# LOC100797925, Pyrophosphate--fructose 6-phosphate 1-phosphotransferase subunit beta, Glycine max [I1KZW7]

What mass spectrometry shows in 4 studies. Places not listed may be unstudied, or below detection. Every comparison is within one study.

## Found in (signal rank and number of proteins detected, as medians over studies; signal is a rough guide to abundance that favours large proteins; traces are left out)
radicle | #240 of 3100 (1 study)
root | #830 of 5500 (1 study)
seed | #790 of 3500 (1 study)
alternative protein food | #1900 of 4300 (1 study)